Beta-hexosaminidase (MGAL_10B046843) in Mytilus galloprovincialis [A0A8B6FAD1]

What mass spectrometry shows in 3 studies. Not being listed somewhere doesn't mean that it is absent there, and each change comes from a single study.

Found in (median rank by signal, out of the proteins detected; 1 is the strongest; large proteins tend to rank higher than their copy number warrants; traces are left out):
• gill; #680 of 3600 (1 study)
• oocytes; #760 of 2700 (1 study)
• hemocytes; #600 of 1100 (1 study)